# Pseudomonas aeruginosa ribB – 3,4-dihydroxy-2-butanone 4-phosphate synthase [Q9HWX4]

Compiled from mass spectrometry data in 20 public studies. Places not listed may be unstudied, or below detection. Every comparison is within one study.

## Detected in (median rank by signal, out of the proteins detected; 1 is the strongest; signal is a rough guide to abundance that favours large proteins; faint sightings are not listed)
- cultured cells (Pseudomonas aeruginosa with Pseudomonas phage WCHPA-P1); rank 540 of 3400 (1 study)
- cultured cells (Pseudomonas aeruginosa with Pseudomonas phage phiKZ); rank 540 of 3000 (2 studies, 480 to 610)
- intracellular in epithelial cells (Pseudomonas aeruginosa with Homo sapiens); rank 720 of 4200 (1 study)
- cultured cells; rank 580 of 2500 (16 studies, middle half 340 to 660)
- pellicle biofilm; rank 610 of 1800 (1 study)

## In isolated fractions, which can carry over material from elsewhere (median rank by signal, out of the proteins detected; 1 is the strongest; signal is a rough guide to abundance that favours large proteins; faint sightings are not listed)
- cultured cells, soluble fraction; rank 390 of 2200 (1 study)
- cultured cells, membranes; rank 820 of 3600 (1 study)

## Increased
- Pseudomonas aeruginosa UCBPP-PA14 cells in MOPS minimal medium | nutrient-replete growth vs 48 h nitrogen starvation | 1.8-fold (n=4)

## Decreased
- Pseudomonas aeruginosa clinical isolate LESB58 grown in cation-adjusted Mueller-Hinton broth | carbenicillin (4 h) vs untreated 4 h control | 1.5-fold (n=4)